## Proteins in human fetal cerebral cortex at mid-gestation (14–16 gestational weeks, FFPE autopsy tissue) (1 to 459 of 918)

Small cores of developing cerebral cortex were taken from formalin-fixed, paraffin-embedded fetal autopsy brains that neuropathologists had judged normal, at the peak of neurogenesis. The proteins were recovered by heat-based extraction of the fixed tissue and measured by label-free mass spectrometry. At this stage the cortical plate is filling with young neurons that have migrated outward from the germinal zones near the ventricles.

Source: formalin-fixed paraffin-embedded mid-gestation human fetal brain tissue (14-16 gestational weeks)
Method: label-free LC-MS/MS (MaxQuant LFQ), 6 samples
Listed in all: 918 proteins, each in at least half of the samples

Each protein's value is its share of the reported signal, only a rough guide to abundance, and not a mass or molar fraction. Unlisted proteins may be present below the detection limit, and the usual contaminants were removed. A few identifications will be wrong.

gene_name,name,amount (%),seen_in
H4C1,Histone H4,21,6/6
H2BC4/H2BC14/H2BC15/…,Histone H2B type 1-C/E/F/G/I,14,6/6
H2AC4/H2AC25,Histone H2A type 1-B/E,13,6/6
H3-3A,Histone H3.3,7.9,6/6
TUBA1A/TUBA3D/TUBA3C/…,Tubulin alpha-1A chain,5,6/6
ALB,Albumin,3.5,6/6
ACTG1,"Actin, cytoplasmic 2",3.4,6/6
TUBB4B,Tubulin beta-4B chain,1.8,6/6
TUBB2B,Tubulin beta-2B chain,1.3,6/6
HBA1,Hemoglobin subunit alpha,0.75,6/6
MAP1B,Microtubule-associated protein 1B,0.68,6/6
STMN1,Stathmin,0.59,6/6
PPIA,Peptidyl-prolyl cis-trans isomerase A,0.57,6/6
UBA52/RPS27A/UBB/…,Ubiquitin-ribosomal protein eL40 fusion protein,0.56,6/6
DPYSL2,Dihydropyrimidinase-related protein 2,0.55,6/6
VIM,Vimentin,0.54,6/6
HBG2,Hemoglobin subunit gamma-2,0.53,6/6
TUBB3,Tubulin beta-3 chain,0.43,6/6
TUBB,Tubulin beta chain,0.41,6/6
HSPA8,Heat shock cognate 71 kDa protein,0.4,6/6
PRDX2,Peroxiredoxin-2,0.4,6/6
DPYSL3,Dihydropyrimidinase-related protein 3,0.38,6/6
YWHAZ,14-3-3 protein zeta/delta,0.38,6/6
H1-4,Histone H1.4,0.37,6/6
CFL1,Cofilin-1,0.35,6/6
H1-5,Histone H1.5,0.32,6/6
CKB,Creatine kinase B-type,0.32,6/6
FABP7,"Fatty acid-binding protein, brain",0.31,6/6
H2AC14/H2AC12/H2AC11/…,Histone H2A type 1-J,0.26,6/6
CALM3/CALM2/CALM1,Calmodulin-3,0.26,6/6
SRSF3,Serine/arginine-rich splicing factor 3,0.24,6/6
CRYM,Ketimine reductase mu-crystallin,0.23,6/6
GAPDH,Glyceraldehyde-3-phosphate dehydrogenase,0.23,6/6
H2BC21/H2BC11,Histone H2B type 2-E,0.22,6/6
ATP5F1A,"ATP synthase F(1) complex subunit alpha, mitochondrial",0.22,6/6
HBB,Hemoglobin subunit beta,0.22,6/6
HNRNPA2B1,Heterogeneous nuclear ribonucleoproteins A2/B1,0.22,6/6
HNRNPK,Heterogeneous nuclear ribonucleoprotein K,0.18,6/6
H1-0,Histone H1.0,0.18,6/6
GDI1,Rab GDP dissociation inhibitor alpha,0.17,6/6
MACROH2A2,Core histone macro-H2A.2,0.17,6/6
ENO1,Alpha-enolase,0.16,6/6
ATP5F1B,"ATP synthase F(1) complex subunit beta, mitochondrial",0.16,6/6
HSP90AA1,Heat shock protein HSP 90-alpha,0.16,6/6
DCX,Neuronal migration protein doublecortin,0.16,6/6
SRSF7,Serine/arginine-rich splicing factor 7,0.15,6/6
YWHAG,14-3-3 protein gamma,0.15,6/6
EEF1A1P5/EEF1A1,Putative elongation factor 1-alpha-like 3,0.15,6/6
PRDX1,Peroxiredoxin-1,0.15,6/6
FSCN1,Fascin,0.14,6/6
TTR,Transthyretin,0.14,6/6
FABP5,Fatty acid-binding protein 5,0.14,6/6
PKM,Pyruvate kinase PKM,0.13,6/6
CRMP1,Dihydropyrimidinase-related protein 1,0.13,6/6
CCT2,T-complex protein 1 subunit beta,0.13,6/6
HP1BP3,Heterochromatin protein 1-binding protein 3,0.12,6/6
HNRNPA1/HNRNPA1L2,Heterogeneous nuclear ribonucleoprotein A1,0.12,6/6
SERPINA1,Alpha-1-antitrypsin,0.12,6/6
PTMA,Prothymosin alpha,0.12,6/6
INA,Alpha-internexin,0.12,6/6
DDAH2,Putative hydrolase DDAH2,0.11,6/6
RPSA,Small ribosomal subunit protein uS2,0.11,6/6
AFP,Alpha-fetoprotein,0.11,6/6
SRSF1,Serine/arginine-rich splicing factor 1,0.1,6/6
HSPA1B/HSPA1A,Heat shock 70 kDa protein 1B,0.1,6/6
PAFAH1B3,Platelet-activating factor acetylhydrolase IB subunit alpha1,0.1,6/6
KCTD12,BTB/POZ domain-containing protein KCTD12,0.1,6/6
H2AZ2/H2AZ1,Histone H2A.V,0.1,6/6
UBA1,Ubiquitin-like modifier-activating enzyme 1,0.099,6/6
SFPQ,"Splicing factor, proline- and glutamine-rich",0.099,6/6
GNB1,Guanine nucleotide-binding protein G(I)/G(S)/G(T) subunit beta-1,0.096,6/6
SPTAN1,"Spectrin alpha chain, non-erythrocytic 1",0.095,6/6
SNRPD3,Small nuclear ribonucleoprotein Sm D3,0.095,6/6
DBN1,Drebrin,0.094,6/6
GNAO1,Guanine nucleotide-binding protein G(o) subunit alpha,0.094,6/6
MAP2,Microtubule-associated protein 2,0.093,6/6
MACROH2A1,Core histone macro-H2A.1,0.091,6/6
RBMX/RBMXL1,"RNA-binding motif protein, X chromosome",0.09,6/6
DPYSL5,Dihydropyrimidinase-related protein 5,0.089,6/6
H1-3,Histone H1.3,0.088,6/6
ENO2,Gamma-enolase,0.088,6/6
HNRNPH1,Heterogeneous nuclear ribonucleoprotein H,0.088,6/6
DYNLRB1/DYNLRB2,Dynein light chain roadblock-type 1,0.086,6/6
H1-2,Histone H1.2,0.086,5/6
LMNB1,Lamin-B1,0.085,6/6
UCHL1,Ubiquitin carboxyl-terminal hydrolase isozyme L1,0.084,6/6
HNRNPD,Heterogeneous nuclear ribonucleoprotein D0,0.083,6/6
HNRNPR,Heterogeneous nuclear ribonucleoprotein R,0.082,6/6
TCP1,T-complex protein 1 subunit alpha,0.08,6/6
ERH,Enhancer of rudimentary homolog,0.08,5/6
RPS7,Small ribosomal subunit protein eS7,0.079,6/6
NCL,Nucleolin,0.078,6/6
DYNC1H1,Cytoplasmic dynein 1 heavy chain 1,0.077,6/6
RAB11B/RAB11A,Ras-related protein Rab-11B,0.076,6/6
EIF4A2,Eukaryotic initiation factor 4A-II,0.075,6/6
TPI1,Triosephosphate isomerase,0.075,6/6
RPS3,Small ribosomal subunit protein uS3,0.074,6/6
YWHAE,14-3-3 protein epsilon,0.074,6/6
HNRNPH3,Heterogeneous nuclear ribonucleoprotein H3,0.074,6/6
PEBP1,Phosphatidylethanolamine-binding protein 1,0.073,6/6
CAPZA2,F-actin-capping protein subunit alpha-2,0.072,6/6
TBCA,Tubulin-specific chaperone A,0.071,6/6
HNRNPC,Heterogeneous nuclear ribonucleoproteins C1/C2,0.07,6/6
VCP,Transitional endoplasmic reticulum ATPase,0.07,6/6
RPS16,Small ribosomal subunit protein uS9,0.069,6/6
H1-10,Histone H1.10,0.067,6/6
RPS20,Small ribosomal subunit protein uS10,0.067,6/6
ARPC4,Actin-related protein 2/3 complex subunit 4,0.066,6/6
TKT,Transketolase,0.066,6/6
PGLS,6-phosphogluconolactonase,0.063,6/6
HNRNPU,Heterogeneous nuclear ribonucleoprotein U,0.063,6/6
SPTBN1,"Spectrin beta chain, non-erythrocytic 1",0.062,6/6
PGK1,Phosphoglycerate kinase 1,0.061,6/6
YWHAH,14-3-3 protein eta,0.061,6/6
HSPE1,"10 kDa heat shock protein, mitochondrial",0.061,6/6
RAB2A/RAB2B,Ras-related protein Rab-2A,0.061,6/6
SNRPD1,Small nuclear ribonucleoprotein Sm D1,0.06,6/6
RPL13,Large ribosomal subunit protein eL13,0.06,6/6
EEF2,Elongation factor 2,0.06,6/6
ATP1A3,Sodium/potassium-transporting ATPase subunit alpha-3,0.059,6/6
MDH2,"Malate dehydrogenase, mitochondrial",0.057,6/6
RPS9,Small ribosomal subunit protein uS4,0.057,6/6
CCT8,T-complex protein 1 subunit theta,0.056,6/6
TPM3,Tropomyosin alpha-3 chain,0.055,6/6
MAPT,Microtubule-associated protein tau,0.054,6/6
TMSB4X,Thymosin beta-4,0.054,6/6
NCAM1,Neural cell adhesion molecule 1,0.052,6/6
RPL12,Large ribosomal subunit protein uL11,0.052,6/6
MIF,Macrophage migration inhibitory factor,0.052,6/6
MATR3,Matrin-3,0.051,6/6
CCT4,T-complex protein 1 subunit delta,0.05,6/6
ANXA5,Annexin A5,0.049,6/6
TUBB2A,Tubulin beta-2A chain,0.048,6/6
DDX39B/DDX39A,Spliceosome RNA helicase DDX39B,0.047,6/6
SEPTIN11,Septin-11,0.046,6/6
LDHB,L-lactate dehydrogenase B chain,0.046,6/6
TUBB4A,Tubulin beta-4A chain,0.046,6/6
PCBP1,Poly(rC)-binding protein 1,0.046,6/6
TMSB10,Thymosin beta-10,0.044,6/6
RPL7,Large ribosomal subunit protein uL30,0.044,6/6
PRF1,Perforin-1,0.044,5/6
SET/SETSIP,Protein SET,0.044,6/6
SRP14,Signal recognition particle 14 kDa protein,0.044,6/6
RAB7A,Ras-related protein Rab-7a,0.043,6/6
RPL6,Large ribosomal subunit protein eL6,0.043,6/6
RAN,GTP-binding nuclear protein Ran,0.043,6/6
PTMS,Parathymosin,0.042,6/6
CCT6A,T-complex protein 1 subunit zeta,0.042,6/6
CCT3,T-complex protein 1 subunit gamma,0.041,6/6
LRRC47,Leucine-rich repeat-containing protein 47,0.041,6/6
PFN1,Profilin-1,0.041,6/6
CLTC,Clathrin heavy chain 1,0.041,6/6
HSPA5,Endoplasmic reticulum chaperone BiP,0.04,6/6
RPS18,Small ribosomal subunit protein uS13,0.04,6/6
RPS14,Small ribosomal subunit protein uS11,0.04,6/6
NCAN,Neurocan core protein,0.039,6/6
HSPD1,"60 kDa heat shock protein, mitochondrial",0.039,6/6
UBE2N/UBE2NL,Ubiquitin-conjugating enzyme E2 N,0.039,6/6
RPL18,Large ribosomal subunit protein eL18,0.038,6/6
RPS13,Small ribosomal subunit protein uS15,0.038,6/6
DDX17,Probable ATP-dependent RNA helicase DDX17,0.038,6/6
CNTN1,Contactin-1,0.037,6/6
TF,Serotransferrin,0.037,6/6
PABPC1,Polyadenylate-binding protein 1,0.037,6/6
GNB2,Guanine nucleotide-binding protein G(I)/G(S)/G(T) subunit beta-2,0.037,4/6
MARCKSL1,MARCKS-related protein,0.037,5/6
LDHA,L-lactate dehydrogenase A chain,0.036,6/6
IRGQ,Immunity-related GTPase family Q protein,0.036,6/6
TMPO,"Lamina-associated polypeptide 2, isoforms beta/gamma",0.035,6/6
RPLP0/RPLP0P6,Large ribosomal subunit protein uL10,0.035,6/6
BASP1,Brain acid soluble protein 1,0.035,6/6
HNRNPA0,Heterogeneous nuclear ribonucleoprotein A0,0.034,6/6
APEX1,DNA repair nuclease/redox regulator APEX1,0.034,6/6
GDI2,Rab GDP dissociation inhibitor beta,0.034,6/6
HSP90AB1,Heat shock protein HSP 90-beta,0.033,6/6
PHB1,Prohibitin 1,0.033,6/6
ILF2,Interleukin enhancer-binding factor 2,0.033,6/6
CENPV,Centromere protein V,0.033,6/6
FUBP1,Far upstream element-binding protein 1,0.033,6/6
RPS28,Small ribosomal subunit protein eS28,0.032,6/6
EEF1G,Elongation factor 1-gamma,0.032,6/6
DDAH1,"N(G),N(G)-dimethylarginine dimethylaminohydrolase 1",0.032,6/6
LMNB2,Lamin-B2,0.032,6/6
HMGB1/HMGB1P1,High mobility group protein B1,0.031,6/6
ALDOA,Fructose-bisphosphate aldolase A,0.031,6/6
PHPT1,14 kDa phosphohistidine phosphatase,0.031,6/6
CIRBP,Cold-inducible RNA-binding protein,0.03,6/6
PDCD5,Programmed cell death protein 5,0.03,6/6
SRSF10,Serine/arginine-rich splicing factor 10,0.03,6/6
RPL8,Large ribosomal subunit protein uL2,0.03,6/6
LRP1,Prolow-density lipoprotein receptor-related protein 1,0.03,6/6
XRCC6,X-ray repair cross-complementing protein 6,0.03,6/6
VCAN,Versican core protein,0.03,6/6
RPS10/RPS10P5,Small ribosomal subunit protein eS10,0.029,6/6
GNAQ,Guanine nucleotide-binding protein G(q) subunit alpha,0.029,6/6
RPS19,Small ribosomal subunit protein eS19,0.029,6/6
RACK1,Small ribosomal subunit protein RACK1,0.029,6/6
RPL11,Large ribosomal subunit protein uL5,0.029,6/6
ELAVL1,ELAV-like protein 1,0.028,6/6
HNRNPM,Heterogeneous nuclear ribonucleoprotein M,0.028,6/6
FASN,Fatty acid synthase,0.028,6/6
PCBP2,Poly(rC)-binding protein 2,0.028,6/6
ALYREF,THO complex subunit 4,0.027,6/6
PGD,"6-phosphogluconate dehydrogenase, decarboxylating",0.027,6/6
RALY,RNA-binding protein Raly,0.027,6/6
RPS2,Small ribosomal subunit protein uS5,0.027,6/6
RBM39,RNA-binding protein 39,0.027,6/6
CCT5,T-complex protein 1 subunit epsilon,0.026,6/6
USP5,Ubiquitin carboxyl-terminal hydrolase 5,0.026,6/6
RPL22,Large ribosomal subunit protein eL22,0.026,6/6
RPS8,Small ribosomal subunit protein eS8,0.026,6/6
NOVA2,RNA-binding protein Nova-2,0.026,6/6
PAFAH1B2,Platelet-activating factor acetylhydrolase IB subunit alpha2,0.026,6/6
HSD17B10,3-hydroxyacyl-CoA dehydrogenase type-2,0.025,6/6
LSM3,U6 snRNA-associated Sm-like protein LSm3,0.025,6/6
MDH1,"Malate dehydrogenase, cytoplasmic",0.025,6/6
RAB1A,Ras-related protein Rab-1A,0.025,6/6
ELAVL3,ELAV-like protein 3,0.025,6/6
ELAVL2,ELAV-like protein 2,0.025,6/6
TRA2B,Transformer-2 protein homolog beta,0.025,6/6
TRA2A,Transformer-2 protein homolog alpha,0.024,6/6
CARHSP1,Calcium-regulated heat-stable protein 1,0.024,6/6
ARHGDIA,Rho GDP-dissociation inhibitor 1,0.024,5/6
SARNP,SAP domain-containing ribonucleoprotein,0.024,6/6
RUVBL2,RuvB-like 2,0.024,6/6
NPM1,Nucleophosmin,0.024,6/6
CAND1,Cullin-associated NEDD8-dissociated protein 1,0.024,6/6
HSPB1,Heat shock protein beta-1,0.024,6/6
AGT,Angiotensinogen,0.024,6/6
GANAB,Neutral alpha-glucosidase AB,0.023,6/6
RPL31,Large ribosomal subunit protein eL31,0.023,6/6
KPNB1,Importin subunit beta-1,0.023,6/6
SYNCRIP,Heterogeneous nuclear ribonucleoprotein Q,0.023,5/6
NPEPPS,Puromycin-sensitive aminopeptidase,0.023,6/6
PPA1,Inorganic pyrophosphatase,0.023,5/6
PARP1,Poly [ADP-ribose] polymerase 1,0.023,6/6
ATP6V1B2,"V-type proton ATPase subunit B, brain isoform",0.022,6/6
RPS3A,Small ribosomal subunit protein eS1,0.022,6/6
PSMA6,Proteasome subunit alpha type-6,0.022,6/6
PPP2R1A,Serine/threonine-protein phosphatase 2A 65 kDa regulatory subunit A alpha isoform,0.022,6/6
PDIA3,Protein disulfide-isomerase A3,0.022,6/6
EEF1D,Elongation factor 1-delta,0.022,6/6
STXBP1,Syntaxin-binding protein 1,0.021,6/6
FARSB,Phenylalanine--tRNA ligase beta subunit,0.021,6/6
TNC,Tenascin,0.021,6/6
PRDX5,"Peroxiredoxin-5, mitochondrial",0.021,6/6
CYFIP1,Cytoplasmic FMR1-interacting protein 1,0.021,6/6
YWHAQ,14-3-3 protein theta,0.021,6/6
PSPC1,Paraspeckle component 1,0.021,6/6
NACA,Nascent polypeptide-associated complex subunit alpha,0.021,6/6
RPL7A,Large ribosomal subunit protein eL8,0.021,6/6
AK1,Adenylate kinase isoenzyme 1,0.02,6/6
VDAC2,Non-selective voltage-gated ion channel VDAC2,0.02,6/6
MSN,Moesin,0.02,6/6
RPL30,Large ribosomal subunit protein eL30,0.02,5/6
STX7,Syntaxin-7,0.02,6/6
RBBP4,Histone-binding protein RBBP4,0.02,5/6
HSPA9,"Stress-70 protein, mitochondrial",0.02,6/6
SEPTIN3,Neuronal-specific septin-3,0.02,6/6
PTBP2,Polypyrimidine tract-binding protein 2,0.02,5/6
CORO1C,Coronin-1C,0.019,6/6
HK1,Hexokinase-1,0.019,6/6
RPS11,Small ribosomal subunit protein uS17,0.019,6/6
PSMB6,Proteasome subunit beta type-6,0.019,6/6
DCLK1,Serine/threonine-protein kinase DCLK1,0.019,6/6
KHSRP,Far upstream element-binding protein 2,0.019,6/6
HNRNPA3,Heterogeneous nuclear ribonucleoprotein A3,0.019,6/6
DNM1L,Dynamin-1-like protein,0.019,6/6
SATB2/SATB1,DNA-binding protein SATB2,0.018,6/6
PGRMC1,Membrane-associated progesterone receptor component 1,0.018,6/6
PRKACB,cAMP-dependent protein kinase catalytic subunit beta,0.018,6/6
AP2B1,AP-2 complex subunit beta,0.018,6/6
PPP2R5E,Serine/threonine-protein phosphatase 2A 56 kDa regulatory subunit epsilon isoform,0.018,6/6
SNRPD2,Small nuclear ribonucleoprotein Sm D2,0.018,5/6
HSP90B1,Endoplasmin,0.018,6/6
TMSB15B/TMSB15A,Thymosin beta-15B,0.018,4/6
RPS15A,Small ribosomal subunit protein uS8,0.018,6/6
STMN2,Stathmin-2,0.018,6/6
RPS4X,"Small ribosomal subunit protein eS4, X isoform",0.018,6/6
RPS5,Small ribosomal subunit protein uS7,0.018,5/6
MAP4,Microtubule-associated protein 4,0.018,6/6
DNM1,Dynamin-1,0.018,6/6
PDXP,Chronophin,0.018,6/6
DPYSL4,Dihydropyrimidinase-related protein 4,0.018,6/6
ANXA6,Annexin A6,0.018,6/6
CD47,Leukocyte surface antigen CD47,0.017,3/6
VTA1,Vacuolar protein sorting-associated protein VTA1 homolog,0.017,3/6
PSIP1,PC4 and SFRS1-interacting protein,0.017,6/6
CTBP1,C-terminal-binding protein 1,0.017,6/6
NEDD8,Ubiquitin-like protein NEDD8,0.017,6/6
PRKAR2B,cAMP-dependent protein kinase type II-beta regulatory subunit,0.017,6/6
CNDP2,Cytosolic non-specific dipeptidase,0.017,6/6
ANP32A,Acidic leucine-rich nuclear phosphoprotein 32 family member A,0.017,6/6
RPS23,Small ribosomal subunit protein uS12,0.017,6/6
PSMB5,Proteasome subunit beta type-5,0.017,6/6
CUTA,Protein CutA,0.017,6/6
PGAM1/PGAM2,Phosphoglycerate mutase 1,0.017,6/6
UBE2V2,Ubiquitin-conjugating enzyme E2 variant 2,0.017,6/6
JPT1,Jupiter microtubule associated homolog 1,0.017,4/6
SCRN1,Secernin-1,0.017,5/6
CDH2,Cadherin-2,0.016,6/6
EZR,Ezrin,0.016,6/6
PARK7,Parkinson disease protein 7,0.016,5/6
RTN4,Reticulon-4,0.016,6/6
PRDX6,Peroxiredoxin-6,0.016,6/6
RPS26/RPS26P11,Small ribosomal subunit protein eS26,0.016,6/6
SRM,Spermidine synthase,0.016,6/6
ATAT1,Alpha-tubulin N-acetyltransferase 1,0.016,6/6
HINT1,Adenosine 5'-monophosphoramidase HINT1,0.016,6/6
SUB1,Activated RNA polymerase II transcriptional coactivator p15,0.016,5/6
TALDO1,Transaldolase,0.016,5/6
FAU,Ubiquitin-like FUBI-ribosomal protein eS30 fusion protein,0.016,5/6
AP2A1,AP-2 complex subunit alpha-1,0.016,6/6
GMFB,Glia maturation factor beta,0.016,6/6
MAGOHB,Protein mago nashi homolog 2,0.016,5/6
DCTN1,Dynactin subunit 1,0.016,6/6
DHX9,ATP-dependent RNA helicase A,0.015,4/6
SRSF9,Serine/arginine-rich splicing factor 9,0.015,6/6
HSPA4,Heat shock 70 kDa protein 4,0.015,6/6
ARF1/ARF3,ADP-ribosylation factor 1,0.015,6/6
CNRIP1,CB1 cannabinoid receptor-interacting protein 1,0.015,4/6
RUVBL1,RuvB-like 1,0.015,6/6
NONO,Non-POU domain-containing octamer-binding protein,0.015,6/6
NME2/NME2P1,Nucleoside diphosphate kinase B,0.015,6/6
GSTP1,Glutathione S-transferase P,0.015,6/6
FARSA,Phenylalanine--tRNA ligase alpha subunit,0.015,5/6
CEP170,Centrosomal protein of 170 kDa,0.015,6/6
NSFL1C,NSFL1 cofactor p47,0.015,6/6
STIP1,Stress-induced-phosphoprotein 1,0.015,5/6
SEPTIN7,Septin-7,0.015,6/6
ATP1A1,Sodium/potassium-transporting ATPase subunit alpha-1,0.015,6/6
NUDT3,Diphosphoinositol polyphosphate phosphohydrolase 1,0.015,6/6
RAC3/RAC2,Ras-related C3 botulinum toxin substrate 3,0.015,5/6
TRIM28,Transcription intermediary factor 1-beta,0.015,6/6
AHSG,Alpha-2-HS-glycoprotein,0.014,6/6
HNRNPAB,Heterogeneous nuclear ribonucleoprotein A/B,0.014,6/6
ANK2,Ankyrin-2,0.014,6/6
RPL9,Large ribosomal subunit protein uL6,0.014,6/6
RAB6A,Ras-related protein Rab-6A,0.014,4/6
ILF3,Interleukin enhancer-binding factor 3,0.014,6/6
ATP5F1D,"ATP synthase F(1) complex subunit delta, mitochondrial",0.014,6/6
PSMA2,Proteasome subunit alpha type-2,0.014,6/6
GOT1,"Aspartate aminotransferase, cytoplasmic",0.014,6/6
PEA15,Astrocytic phosphoprotein PEA-15,0.014,6/6
GPI,Glucose-6-phosphate isomerase,0.014,6/6
KIF2A,Kinesin-like protein KIF2A,0.014,6/6
TAGLN3,Transgelin-3,0.014,6/6
RAB14,Ras-related protein Rab-14,0.014,6/6
ATP5PO,"ATP synthase peripheral stalk subunit OSCP, mitochondrial",0.014,6/6
ANXA2/ANXA2P2,Annexin A2,0.014,6/6
PSMA4,Proteasome subunit alpha type-4,0.014,5/6
LSM8,U6 snRNA-associated Sm-like protein LSm8,0.014,6/6
PDIA6,Protein disulfide-isomerase A6,0.013,6/6
DSTN,Destrin,0.013,6/6
SSRP1,FACT complex subunit SSRP1,0.013,6/6
DLST,"Dihydrolipoyllysine-residue succinyltransferase component of 2-oxoglutarate dehydrogenase complex, mitochondrial",0.013,6/6
PHB2,Prohibitin-2,0.013,6/6
APOA1,Apolipoprotein A-I,0.013,5/6
ACOT7,Cytosolic acyl coenzyme A thioester hydrolase,0.013,6/6
PFDN1,Prefoldin subunit 1,0.013,6/6
GNG2,Guanine nucleotide-binding protein G(I)/G(S)/G(O) subunit gamma-2,0.013,4/6
PSMA3,Proteasome subunit alpha type-3,0.013,6/6
EIF5A/EIF5A2,Eukaryotic translation initiation factor 5A-1,0.013,6/6
MYL6,Myosin light polypeptide 6,0.013,6/6
ST13/ST13P4/ST13P5,Hsc70-interacting protein,0.012,6/6
TUBA1B,Tubulin alpha-1B chain,0.012,5/6
PRR36,Proline-rich protein 36,0.012,5/6
PPP1CB,Serine/threonine-protein phosphatase PP1-beta catalytic subunit,0.012,6/6
SEPTIN2,Septin-2,0.012,6/6
RTCB,RNA-splicing ligase RtcB homolog,0.012,6/6
UFM1,Ubiquitin-fold modifier 1,0.012,5/6
CAPZA1,F-actin-capping protein subunit alpha-1,0.012,6/6
CTSD,Cathepsin D,0.012,6/6
SARS1,"Serine--tRNA ligase, cytoplasmic",0.012,5/6
PA2G4,Proliferation-associated protein 2G4,0.012,6/6
PSMA5,Proteasome subunit alpha type-5,0.012,6/6
RPN1,Dolichyl-diphosphooligosaccharide--protein glycosyltransferase subunit 1,0.012,6/6
CANX,Calnexin,0.012,6/6
PYGB,"Glycogen phosphorylase, brain form",0.012,5/6
TBCB,Tubulin-folding cofactor B,0.012,6/6
LGALS1,Galectin-1,0.012,6/6
RPL13A/RPL13AP3,Large ribosomal subunit protein uL13,0.012,6/6
RPS21,Small ribosomal subunit protein eS21,0.012,5/6
MYL12A/MYL12B,Myosin regulatory light chain 12A,0.012,6/6
CLIP2,CAP-Gly domain-containing linker protein 2,0.012,6/6
COX5B,"Cytochrome c oxidase subunit 5B, mitochondrial",0.012,3/6
PABPN1/BCL2L2,Polyadenylate-binding protein 2,0.011,5/6
NFASC,Neurofascin,0.011,6/6
SLC3A2,Amino acid transporter heavy chain SLC3A2,0.011,6/6
OXSR1,Serine/threonine-protein kinase OSR1,0.011,6/6
LIN7C/LIN7A,Protein lin-7 homolog C,0.011,6/6
TXN,Thioredoxin,0.011,6/6
UGP2,UTP--glucose-1-phosphate uridylyltransferase,0.011,5/6
PPP3CB,Serine/threonine-protein phosphatase 2B catalytic subunit beta isoform,0.011,6/6
PALM,Paralemmin-1,0.011,6/6
UBE2V1,Ubiquitin-conjugating enzyme E2 variant 1,0.011,6/6
MAPK1,Mitogen-activated protein kinase 1,0.011,6/6
CORO1A,Coronin-1A,0.011,6/6
TOP2B,DNA topoisomerase 2-beta,0.011,6/6
RPL27,Large ribosomal subunit protein eL27,0.011,5/6
MAPRE1,Microtubule-associated protein RP/EB family member 1,0.011,5/6
GNAS,Guanine nucleotide-binding protein G(s) subunit alpha isoforms short,0.011,5/6
NAP1L4,Nucleosome assembly protein 1-like 4,0.011,5/6
PITHD1,PITH domain-containing protein 1,0.011,5/6
NAGK,N-acetyl-D-glucosamine kinase,0.011,5/6
AFDN,Afadin,0.011,6/6
GRB2,Growth factor receptor-bound protein 2,0.011,6/6
WDR1,WD repeat-containing protein 1,0.011,6/6
RPL24,Large ribosomal subunit protein eL24,0.011,6/6
GLOD4,Glyoxalase domain-containing protein 4,0.01,5/6
ACTC1/ACTA1,"Actin, alpha cardiac muscle 1",0.01,4/6
ADD1,Alpha-adducin,0.01,6/6
UBXN1,UBX domain-containing protein 1,0.01,5/6
PFDN2,Prefoldin subunit 2,0.01,5/6
PFN2,Profilin-2,0.01,6/6
ATP6V1A,V-type proton ATPase catalytic subunit A,0.01,6/6
KBTBD11,Kelch repeat and BTB domain-containing protein 11,0.01,6/6
RPL14,Large ribosomal subunit protein eL14,0.01,6/6
DYNC1I2,Cytoplasmic dynein 1 intermediate chain 2,0.01,6/6
LASP1,LIM and SH3 domain protein 1,0.01,4/6
FLNA,Filamin-A,0.01,6/6
HDGFL3,Hepatoma-derived growth factor-related protein 3,0.01,4/6
CCAR2,Cell cycle and apoptosis regulator protein 2,0.01,6/6
RAB5C,Ras-related protein Rab-5C,0.01,6/6
PPP3CA,Protein phosphatase 3 catalytic subunit alpha,0.0099,6/6
DCTN2,Dynactin subunit 2,0.0099,6/6
PRDX3,"Thioredoxin-dependent peroxide reductase, mitochondrial",0.0099,5/6
YBX1,Y-box-binding protein 1,0.0099,6/6
VDAC1,Non-selective voltage-gated ion channel VDAC1,0.0099,5/6
PHGDH,D-3-phosphoglycerate dehydrogenase,0.0098,6/6
DCTPP1,dCTP pyrophosphatase 1,0.0098,6/6
AKR1A1,Aldo-keto reductase family 1 member A1,0.0098,5/6
DDX3X/DDX3Y,ATP-dependent RNA helicase DDX3X,0.0097,6/6
RUFY3,Protein RUFY3,0.0097,6/6
XRCC5,X-ray repair cross-complementing protein 5,0.0097,6/6
CS,"Citrate synthase, mitochondrial",0.0096,6/6
UBQLN4/UBQLN1,Ubiquilin-4,0.0096,4/6
PAICS,Bifunctional phosphoribosylaminoimidazole carboxylase/phosphoribosylaminoimidazole succinocarboxamide synthetase,0.0096,6/6
IGSF21,Immunoglobulin superfamily member 21,0.0095,5/6
LSM2,U6 snRNA-associated Sm-like protein LSm2,0.0095,5/6
HNRNPDL,Heterogeneous nuclear ribonucleoprotein D-like,0.0094,4/6
PTPRZ1,Receptor-type tyrosine-protein phosphatase zeta,0.0094,6/6
MAP1LC3B/MAP1LC3B2,Microtubule-associated protein 1 light chain 3 beta,0.0094,5/6
PCMT1,Protein-L-isoaspartate(D-aspartate) O-methyltransferase,0.0094,6/6
RPS24,Small ribosomal subunit protein eS24,0.0093,4/6
SRRM2,Serine/arginine repetitive matrix protein 2,0.0093,6/6
SEPTIN5,Septin-5,0.0093,5/6
PGRMC2,Membrane-associated progesterone receptor component 2,0.0092,6/6
MYH10,Myosin-10,0.0092,5/6
ECH1,"Delta(3,5)-Delta(2,4)-dienoyl-CoA isomerase, mitochondrial",0.0092,6/6
MTCL3,Microtubule cross-linking factor 3,0.0091,5/6
CRK,Adapter molecule crk,0.009,6/6
RPL4,Large ribosomal subunit protein uL4,0.0089,5/6
CSTB,Cystatin-B,0.0089,4/6
SH3BGRL3,SH3 domain-binding glutamic acid-rich-like protein 3,0.0089,6/6
QDPR,Dihydropteridine reductase,0.0089,6/6
RPLP2,Large ribosomal subunit protein P2,0.0088,4/6
ACO2,"Aconitate hydratase, mitochondrial",0.0088,6/6
TPM4,Tropomyosin alpha-4 chain,0.0087,6/6

Core histones top the list, as expected for a cell-dense fetal tissue, and heat extraction of fixed material recovers them well. Markers of immature, migrating neurons are prominent, including doublecortin (DCX), stathmin, tubulin beta-3 and the CRMP family (DPYSL2, DPYSL3), together with the radial glial protein FABP7 and mu-crystallin (CRYM). Albumin and fetal hemoglobin (HBG2) come from blood and fluid trapped in the tissue.